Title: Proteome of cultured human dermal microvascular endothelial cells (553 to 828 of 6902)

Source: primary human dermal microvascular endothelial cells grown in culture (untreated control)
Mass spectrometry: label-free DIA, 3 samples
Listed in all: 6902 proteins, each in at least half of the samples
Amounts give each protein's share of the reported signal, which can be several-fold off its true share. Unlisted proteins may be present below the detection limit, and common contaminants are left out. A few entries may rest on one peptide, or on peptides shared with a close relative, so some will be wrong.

553. UBE2C, Ubiquitin-conjugating enzyme E2 C — 330 ppm
554. SUPT16H, FACT complex subunit SPT16 — 330 ppm
555. PDCD6IP, Programmed cell death 6-interacting protein — 330 ppm
556. NUDC, Nuclear migration protein nudC — 330 ppm
557. CTPS1, CTP synthase 1 — 330 ppm
558. ATP5MF-PTCD1, ATP5MF-PTCD1 readthrough — 330 ppm
559. PSMD1, 26S proteasome non-ATPase regulatory subunit 1 — 330 ppm
560. PSMA6, Proteasome subunit alpha type-6 — 330 ppm
561. TRIP13, Pachytene checkpoint protein 2 homolog — 330 ppm
562. PLP2, Proteolipid protein 2 — 330 ppm
563. EIF5B, Eukaryotic translation initiation factor 5B — 330 ppm
564. CTTN, Src substrate cortactin — 330 ppm
565. COX5A, Cytochrome c oxidase subunit 5A, mitochondrial — 320 ppm
566. PFDN6, Prefoldin subunit 6 — 320 ppm
567. H1-0, Histone H1.0 — 320 ppm
568. PDCD6, Programmed cell death protein 6 — 320 ppm
569. SPECC1L, Cytospin-A — 320 ppm
570. SRRM2, Serine/arginine repetitive matrix protein 2 — 320 ppm
571. FKBP2, Peptidyl-prolyl cis-trans isomerase FKBP2 — 320 ppm
572. DNAJA2, DnaJ homolog subfamily A member 2 — 320 ppm
573. PSMB4, Proteasome subunit beta type-4 — 320 ppm
574. PSMC2, 26S proteasome regulatory subunit 7 — 320 ppm
575. EIF4H, Eukaryotic translation initiation factor 4H — 320 ppm
576. SNRPD3, Small nuclear ribonucleoprotein Sm D3 — 320 ppm
577. PYGM, Glycogen phosphorylase, muscle form — 320 ppm
578. PAK2, Serine/threonine-protein kinase PAK 2 — 320 ppm
579. PPP2CA, Serine/threonine-protein phosphatase 2A catalytic subunit alpha isoform — 320 ppm
580. EIF4A3, Eukaryotic initiation factor 4A-III — 320 ppm
581. PDCD10, Programmed cell death protein 10 — 320 ppm
582. YWHAH, 14-3-3 protein eta — 320 ppm
583. MVD, Diphosphomevalonate decarboxylase — 320 ppm
584. SSR1, Translocon-associated protein subunit alpha — 310 ppm
585. SYPL1, Synaptophysin-like protein 1 — 310 ppm
586. RPL35A, Large ribosomal subunit protein eL33 — 310 ppm
587. UQCRFS1, Cytochrome b-c1 complex subunit Rieske, mitochondrial — 310 ppm
588. API5, Apoptosis inhibitor 5 — 310 ppm
589. CLTA, Clathrin light chain A — 310 ppm
590. ARPC2, Actin-related protein 2/3 complex subunit 2 — 310 ppm
591. CYFIP1, Cytoplasmic FMR1-interacting protein 1 — 310 ppm
592. PARP1, Poly [ADP-ribose] polymerase 1 — 310 ppm
593. EGFR, Epidermal growth factor receptor — 310 ppm
594. DTYMK, Thymidylate kinase — 300 ppm
595. FEN1, Flap endonuclease 1 — 300 ppm
596. GTF2I, General transcription factor II-I — 300 ppm
597. NPEPPS, Puromycin-sensitive aminopeptidase — 300 ppm
598. CAST, calpastatin — 300 ppm
599. PRPF8, Pre-mRNA-processing-splicing factor 8 — 300 ppm
600. PYGL, Glycogen phosphorylase, liver form — 300 ppm
601. PRMT5, Protein arginine N-methyltransferase 5 — 300 ppm
602. ARHGAP1, Rho GTPase-activating protein 1 — 300 ppm
603. GNS, N-acetylglucosamine-6-sulfatase — 300 ppm
604. TNPO1, Transportin-1 — 300 ppm
605. NMT1, Glycylpeptide N-tetradecanoyltransferase 1 — 300 ppm
606. SAR1B, Small COPII coat GTPase SAR1B — 300 ppm
607. PRMT1, Protein arginine N-methyltransferase 1 — 300 ppm
608. RPS27L, Ribosomal protein eS27-like — 300 ppm
609. HM13, Signal peptide peptidase — 300 ppm
610. TFAM, Transcription factor A, mitochondrial — 300 ppm
611. DHCR24, Delta(24)-sterol reductase — 300 ppm
612. DNM1L, Dynamin-1-like protein — 290 ppm
613. TOMM40, Mitochondrial import receptor subunit TOM40 homolog — 290 ppm
614. PDLIM7, PDZ and LIM domain protein 7 — 290 ppm
615. TPD52, Tumor protein D52 — 290 ppm
616. SNRNP200, U5 small nuclear ribonucleoprotein 200 kDa helicase — 290 ppm
617. SF3A1, Splicing factor 3A subunit 1 — 290 ppm
618. GNAI2, Guanine nucleotide-binding protein G(i) subunit alpha-2 — 290 ppm
619. UBE2L3, Ubiquitin-conjugating enzyme E2 L3 — 290 ppm
620. ACADVL, Very long-chain specific acyl-CoA dehydrogenase, mitochondrial — 290 ppm
621. SNX3, Sorting nexin-3 — 290 ppm
622. VPS4B, Vacuolar protein sorting-associated protein 4B — 290 ppm
623. EIF4G1, Eukaryotic translation initiation factor 4 gamma 1 — 290 ppm
624. RSL1D1, Ribosomal L1 domain-containing protein 1 — 290 ppm
625. EIF3B, Eukaryotic translation initiation factor 3 subunit B — 290 ppm
626. PSMD2, 26S proteasome non-ATPase regulatory subunit 2 — 290 ppm
627. EIF3L, Eukaryotic translation initiation factor 3 subunit L — 290 ppm
628. SUMO1, Small ubiquitin-related modifier 1 — 290 ppm
629. CORO1C, Coronin-1C — 280 ppm
630. RPL34, Large ribosomal subunit protein eL34 — 280 ppm
631. RPL21, Large ribosomal subunit protein eL21 — 280 ppm
632. PSME2, Proteasome activator complex subunit 2 — 280 ppm
633. PABPC4, Polyadenylate-binding protein 4 — 280 ppm
634. EPRS1, Bifunctional glutamate/proline--tRNA ligase — 280 ppm
635. PSME3, Proteasome activator complex subunit 3 — 280 ppm
636. USP5, Ubiquitin carboxyl-terminal hydrolase 5 — 280 ppm
637. YWHAG, 14-3-3 protein gamma — 280 ppm
638. PSMD7, 26S proteasome non-ATPase regulatory subunit 7 — 280 ppm
639. ANXA11, Annexin A11 — 280 ppm
640. THRAP3, Thyroid hormone receptor-associated protein 3 — 280 ppm
641. AHSA1, Activator of 90 kDa heat shock protein ATPase homolog 1 — 280 ppm
642. RPS24, Small ribosomal subunit protein eS24 — 280 ppm
643. ARPC1B, Actin-related protein 2/3 complex subunit 1B — 280 ppm
644. RELB, Transcription factor RelB — 280 ppm
645. U2AF1, Splicing factor U2AF 35 kDa subunit — 280 ppm
646. STRAP, Serine-threonine kinase receptor-associated protein — 280 ppm
647. SDHB, Succinate dehydrogenase [ubiquinone] iron-sulfur subunit, mitochondrial — 270 ppm
648. SPG7, Mitochondrial inner membrane m-AAA protease component paraplegin — 270 ppm
649. IARS1, Isoleucine--tRNA ligase, cytoplasmic — 270 ppm
650. GRHPR, Glyoxylate reductase/hydroxypyruvate reductase — 270 ppm
651. S100A16, Protein S100-A16 — 270 ppm
652. HINT1, Adenosine 5'-monophosphoramidase HINT1 — 270 ppm
653. GSPT1, Eukaryotic peptide chain release factor GTP-binding subunit ERF3A — 270 ppm
654. FBL, rRNA 2'-O-methyltransferase fibrillarin — 270 ppm
655. DPYSL3, Dihydropyrimidinase-related protein 3 — 270 ppm
656. SLC1A5, Neutral amino acid transporter B(0) — 270 ppm
657. DDB1, DNA damage-binding protein 1 — 270 ppm
658. PFDN5, Prefoldin subunit 5 — 270 ppm
659. DPYSL2, Dihydropyrimidinase-related protein 2 — 270 ppm
660. STAU1, Double-stranded RNA-binding protein Staufen homolog 1 — 270 ppm
661. HSD17B10, 3-hydroxyacyl-CoA dehydrogenase type-2 — 270 ppm
662. CLUH, Clustered mitochondria protein homolog — 270 ppm
663. HEXB, Beta-hexosaminidase subunit beta — 260 ppm
664. IDH2, Isocitrate dehydrogenase [NADP], mitochondrial — 260 ppm
665. PAFAH1B1, Platelet-activating factor acetylhydrolase IB subunit beta — 260 ppm
666. RBM39, RNA-binding protein 39 — 260 ppm
667. BAX, Apoptosis regulator BAX — 260 ppm
668. DDX6, Probable ATP-dependent RNA helicase DDX6 — 260 ppm
669. ANXA4, Annexin A4 — 260 ppm
670. LYPLA1, Acyl-protein thioesterase 1 — 260 ppm
671. PQBP1, Polyglutamine-binding protein 1 — 260 ppm
672. NAP1L4, Nucleosome assembly protein 1-like 4 — 260 ppm
673. OTUB1, Ubiquitin thioesterase OTUB1 — 260 ppm
674. SH3BGRL, Adapter SH3BGRL — 260 ppm
675. PSMD5, 26S proteasome non-ATPase regulatory subunit 5 — 260 ppm
676. TMCO1, Calcium load-activated calcium channel — 260 ppm
677. ECE1, Endothelin-converting enzyme 1 — 260 ppm
678. NDUFS8, NADH dehydrogenase [ubiquinone] iron-sulfur protein 8, mitochondrial — 260 ppm
679. ESD, S-formylglutathione hydrolase — 260 ppm
680. HARS1, Histidine--tRNA ligase, cytoplasmic — 260 ppm
681. KARS1, Lysine--tRNA ligase — 260 ppm
682. POLR2B, DNA-directed RNA polymerase II subunit RPB2 — 260 ppm
683. RPS20, Small ribosomal subunit protein uS10 — 250 ppm
684. AARS1, Alanine--tRNA ligase, cytoplasmic — 250 ppm
685. BCAP31, B-cell receptor-associated protein 31 — 250 ppm
686. DRG1, Developmentally-regulated GTP-binding protein 1 — 250 ppm
687. VPS26A, Vacuolar protein sorting-associated protein 26A — 250 ppm
688. B2M, Beta-2-microglobulin — 250 ppm
689. POR, NADPH--cytochrome P450 reductase — 250 ppm
690. TBCA, Tubulin-specific chaperone A — 250 ppm
691. IDE, Insulin-degrading enzyme — 250 ppm
692. ERH, Enhancer of rudimentary homolog — 250 ppm
693. HSD17B12, Very-long-chain 3-oxoacyl-CoA reductase — 250 ppm
694. PPP1CA, Serine/threonine-protein phosphatase PP1-alpha catalytic subunit — 250 ppm
695. HDAC1, Histone deacetylase 1 — 250 ppm
696. SEC61A1, Protein transport protein Sec61 subunit alpha isoform 1 — 250 ppm
697. MYOF, Myoferlin — 250 ppm
698. MYG1, MYG1 exonuclease — 250 ppm
699. PCMT1, Protein-L-isoaspartate(D-aspartate) O-methyltransferase — 250 ppm
700. FH, Fumarate hydratase, mitochondrial — 250 ppm
701. PSMD3, 26S proteasome non-ATPase regulatory subunit 3 — 250 ppm
702. PARD6B, Partitioning defective 6 homolog beta — 250 ppm
703. AIFM1, Apoptosis-inducing factor 1, mitochondrial — 250 ppm
704. NNT, NAD(P) transhydrogenase, mitochondrial — 250 ppm
705. PUF60, Poly(U)-binding-splicing factor PUF60 — 250 ppm
706. OAT, Ornithine aminotransferase, mitochondrial — 250 ppm
707. HP1BP3, Heterochromatin protein 1-binding protein 3 — 250 ppm
708. EMP3, Epithelial membrane protein 3 — 240 ppm
709. HRAS, GTPase HRas — 240 ppm
710. IGF2BP3, Insulin-like growth factor 2 mRNA-binding protein 3 — 240 ppm
711. GRB2, Growth factor receptor-bound protein 2 — 240 ppm
712. CDCP1, CUB domain-containing protein 1 — 240 ppm
713. CYRIB, CYFIP-related Rac1 interactor B — 240 ppm
714. ARL3, ADP-ribosylation factor-like protein 3 — 240 ppm
715. RBM8A, RNA-binding protein 8A — 240 ppm
716. TMEM33, Transmembrane protein 33 — 240 ppm
717. UBE2D2, Ubiquitin-conjugating enzyme E2 D2 — 240 ppm
718. PAK1, Serine/threonine-protein kinase PAK 1 — 240 ppm
719. HNRNPR, Heterogeneous nuclear ribonucleoprotein R — 240 ppm
720. AK1, Adenylate kinase isoenzyme 1 — 240 ppm
721. TOR1AIP1, Torsin-1A-interacting protein 1 — 240 ppm
722. PNPT1, Polyribonucleotide nucleotidyltransferase 1, mitochondrial — 240 ppm
723. PDLIM1, PDZ and LIM domain protein 1 — 240 ppm
724. XRN2, 5'-3' exoribonuclease 2 — 240 ppm
725. HNRNPA0, Heterogeneous nuclear ribonucleoprotein A0 — 240 ppm
726. DEK, Protein DEK — 240 ppm
727. WDR77, Methylosome protein WDR77 — 240 ppm
728. CMTM3, CKLF-like MARVEL transmembrane domain-containing protein 3 — 240 ppm
729. GCLM, Glutamate--cysteine ligase regulatory subunit — 240 ppm
730. SF1, Splicing factor 1 — 240 ppm
731. CKAP5, Cytoskeleton-associated protein 5 — 240 ppm
732. DAZAP1, DAZ-associated protein 1 — 230 ppm
733. SEPTIN7, Septin-7 — 230 ppm
734. TMX1, Thioredoxin-related transmembrane protein 1 — 230 ppm
735. AP2B1, AP-2 complex subunit beta — 230 ppm
736. SSR4, Translocon-associated protein subunit delta — 230 ppm
737. LARS1, Leucine--tRNA ligase, cytoplasmic — 230 ppm
738. NUDT21, Cleavage and polyadenylation specificity factor subunit 5 — 230 ppm
739. PAIP1, Polyadenylate-binding protein-interacting protein 1 — 230 ppm
740. IMMT, MICOS complex subunit MIC60 — 230 ppm
741. VDAC3, Non-selective voltage-gated ion channel VDAC3 — 230 ppm
742. CD2AP, CD2-associated protein — 230 ppm
743. MCM4, DNA replication licensing factor MCM4 — 230 ppm
744. ANXA7, Annexin A7 — 230 ppm
745. RPN2, Dolichyl-diphosphooligosaccharide--protein glycosyltransferase subunit 2 — 230 ppm
746. VPS35, Vacuolar protein sorting-associated protein 35 — 230 ppm
747. TYMS, Thymidylate synthase — 230 ppm
748. ADSS2, Adenylosuccinate synthetase isozyme 2 — 230 ppm
749. HSPA1L, Heat shock 70 kDa protein 1-like — 230 ppm
750. DLD, Dihydrolipoyl dehydrogenase, mitochondrial — 230 ppm
751. NUP155, Nuclear pore complex protein Nup155 — 230 ppm
752. RBBP4, Histone-binding protein RBBP4 — 230 ppm
753. ENSG00000262660, novel protein — 230 ppm
754. UBXN1, UBX domain-containing protein 1 — 230 ppm
755. PFDN1, Prefoldin subunit 1 — 230 ppm
756. PYGB, Glycogen phosphorylase, brain form — 230 ppm
757. FKBP3, Peptidyl-prolyl cis-trans isomerase FKBP3 — 230 ppm
758. CBR1, Carbonyl reductase [NADPH] 1 — 220 ppm
759. IPO4, Importin-4 — 220 ppm
760. ACSL3, Fatty acid CoA ligase Acsl3 — 220 ppm
761. EIF2S3, Eukaryotic translation initiation factor 2 subunit 3 — 220 ppm
762. RPL30, Large ribosomal subunit protein eL30 — 220 ppm
763. PSMD4, 26S proteasome non-ATPase regulatory subunit 4 — 220 ppm
764. SLCO4A1, Solute carrier organic anion transporter family member 4A1 — 220 ppm
765. RCN1, Reticulocalbin-1 — 220 ppm
766. DRAP1, Dr1-associated corepressor — 220 ppm
767. RAB6A, Ras-related protein Rab-6A — 220 ppm
768. DNM2, Dynamin-2 — 220 ppm
769. LAMTOR1, Ragulator complex protein LAMTOR1 — 220 ppm
770. DDX18, ATP-dependent RNA helicase DDX18 — 220 ppm
771. HSD17B4, Peroxisomal multifunctional enzyme type 2 — 220 ppm
772. ARF6, ADP-ribosylation factor 6 — 220 ppm
773. PSMA2, Proteasome subunit alpha type-2 — 220 ppm
774. COPB1, Coatomer subunit beta — 220 ppm
775. ADISSP, Adipose-secreted signaling protein — 220 ppm
776. UPF1, Regulator of nonsense transcripts 1 — 220 ppm
777. TXNDC12, Thioredoxin domain-containing protein 12 — 220 ppm
778. TUBB1, Tubulin beta-1 chain — 220 ppm
779. AIMP1, Aminoacyl tRNA synthase complex-interacting multifunctional protein 1 — 220 ppm
780. ALDH7A1, Alpha-aminoadipic semialdehyde dehydrogenase — 220 ppm
781. UGDH, UDP-glucose 6-dehydrogenase — 220 ppm
782. POTEF, POTE ankyrin domain family member F — 220 ppm
783. RPL38, Large ribosomal subunit protein eL38 — 220 ppm
784. ADK, Adenosine kinase — 220 ppm
785. AK4, Adenylate kinase 4, mitochondrial — 220 ppm
786. ENSG00000260836, novel protein — 210 ppm
787. BTF3, Transcription factor BTF3 — 210 ppm
788. HMGCS1, Hydroxymethylglutaryl-CoA synthase, cytoplasmic — 210 ppm
789. TIA1, Cytotoxic granule associated RNA binding protein TIA1 — 210 ppm
790. ACTR1A, Alpha-centractin — 210 ppm
791. MCM6, DNA replication licensing factor MCM6 — 210 ppm
792. TCEA1, Transcription elongation factor A protein 1 — 210 ppm
793. GCN1, Stalled ribosome sensor GCN1 — 210 ppm
794. CCAR2, Cell cycle and apoptosis regulator protein 2 — 210 ppm
795. SEC61G, Protein transport protein Sec61 subunit gamma — 210 ppm
796. MTA1, Metastasis-associated protein MTA1 — 210 ppm
797. BZW1, eIF5-mimic protein 2 — 210 ppm
798. KTN1, Kinectin — 210 ppm
799. XPO1, Exportin-1 — 210 ppm
800. UBE2M, NEDD8-conjugating enzyme Ubc12 — 210 ppm
801. LARP1, La-related protein 1 — 210 ppm
802. ATXN2L, Ataxin-2-like protein — 210 ppm
803. AP3B1, AP-3 complex subunit beta-1 — 210 ppm
804. PNP, Purine nucleoside phosphorylase — 210 ppm
805. NDUFB11, NADH dehydrogenase [ubiquinone] 1 beta subcomplex subunit 11, mitochondrial — 210 ppm
806. TOMM20, Mitochondrial import receptor subunit TOM20 homolog — 210 ppm
807. RAB5B, Ras-related protein Rab-5B — 210 ppm
808. ELOB, Elongin-B — 210 ppm
809. PES1, Pescadillo homolog — 210 ppm
810. CPSF6, Cleavage and polyadenylation specificity factor subunit 6 — 210 ppm
811. EHD2, EH domain-containing protein 2 — 210 ppm
812. ITPA, Inosine triphosphate pyrophosphatase — 210 ppm
813. MAP2K2, Dual specificity mitogen-activated protein kinase kinase 2 — 210 ppm
814. EIF5, Eukaryotic translation initiation factor 5 — 210 ppm
815. PBDC1, Protein PBDC1 — 210 ppm
816. BOLA2, BolA-like protein 2 — 210 ppm
817. NOLC1, Nucleolar and coiled-body phosphoprotein 1 — 210 ppm
818. SDHA, Succinate dehydrogenase [ubiquinone] flavoprotein subunit, mitochondrial — 210 ppm
819. ENSG00000144785, novel protein — 210 ppm
820. TOMM34, Mitochondrial import receptor subunit TOM34 — 210 ppm
821. HDGF, Hepatoma-derived growth factor — 210 ppm
822. DLAT, Dihydrolipoyllysine-residue acetyltransferase component of pyruvate dehydrogenase complex, mitochondrial — 210 ppm
823. BCLAF1, Bcl-2-associated transcription factor 1 — 200 ppm
824. CSNK2A1, Casein kinase II subunit alpha — 200 ppm
825. DPP3, Dipeptidyl peptidase 3 — 200 ppm
826. ATP6V0D1, V-type proton ATPase subunit d 1 — 200 ppm
827. ARCN1, Coatomer subunit delta — 200 ppm
828. NOP56, Nucleolar protein 56 — 200 ppm